**NAMPT (Nicotinamide phosphoribosyltransferase) in Cavia porcellus**

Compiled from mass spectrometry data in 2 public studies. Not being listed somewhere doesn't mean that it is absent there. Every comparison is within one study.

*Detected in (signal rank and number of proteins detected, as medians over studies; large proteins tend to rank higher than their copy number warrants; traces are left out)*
* choroid — #620 of 6700 (1 study)
* retina — #1200 of 6600 (1 study)
* sclera — #1300 of 6100 (1 study)

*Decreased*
* aortic constriction plus isoproterenol heart failure vs sham control, in left ventricle free wall of guinea pig hearts: 1.5-fold (n=4)